# PPL solid-phase-extracted dissolved metabolites in Puget Sound seawater

Filtered water from 8 m depth in Puget Sound was acidified and passed over a PPL cartridge, a styrene-divinylbenzene polymer. This is the standard sorbent for marine dissolved organic matter and retains mainly the less polar molecules. The methanol eluate was analysed by HILIC LC-MS in positive mode.

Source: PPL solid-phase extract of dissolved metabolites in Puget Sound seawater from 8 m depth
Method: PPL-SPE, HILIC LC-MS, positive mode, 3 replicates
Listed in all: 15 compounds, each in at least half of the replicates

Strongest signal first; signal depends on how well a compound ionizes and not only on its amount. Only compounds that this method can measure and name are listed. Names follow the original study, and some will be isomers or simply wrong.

Isoleucine
Leucine
Adenine
Homarine
Hypoxanthine
Adenosine
Guanine
Tyrosine
Trimethylamine N-oxide
6-Methyladenine
Glutamylphenylalanine
N-Acetylmuramic acid
2-Heptyl-3-hydroxy-4-quinolone
Cytidine
Dimethylsulfoniopropionate

Hydrophobic amino acids (isoleucine, leucine, tyrosine) and purines (adenine, hypoxanthine, guanine) lead the list. DMSP gives only a weak signal, which may reflect the sorbent's poor retention of small, highly polar cations. 2-Heptyl-3-hydroxy-4-quinolone is a quorum-sensing molecule made by some bacteria.